Soyasaponin II

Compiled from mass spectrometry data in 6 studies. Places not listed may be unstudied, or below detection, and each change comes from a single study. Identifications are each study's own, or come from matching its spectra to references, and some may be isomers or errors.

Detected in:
- cecal contents (Mus musculus) [2 studies]
- edible part (Glycine max) [1 study]
- cecal contents (Mus musculus with Clostridioides difficile) [1 study]
- feces (Mus musculus) [1 study]
- cecum (Mus musculus with Escherichia coli) [1 study]
- cecum (Mus musculus) [1 study]
- colon mucosa (Mus musculus) [1 study]
- stomach contents (Mus musculus) [1 study]
- proximal small intestine contents (Mus musculus) [1 study]
- mid small intestine contents (Mus musculus) [1 study]
- distal small intestine contents (Mus musculus) [1 study]

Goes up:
- amoxicillin vs vehicle, in luminal contents of the cecum of C57BL/6 mice: 110× (n=6)
- amoxicillin vs vehicle, in luminal contents of the colon of C57BL/6 mice: 60× (n=5)
- amoxicillin vs vehicle, in luminal contents of the distal small intestine of C57BL/6 mice: 12× (n=6)
- amoxicillin vs vehicle, in luminal contents of the mid small intestine of C57BL/6 mice: 8.9× (n=6)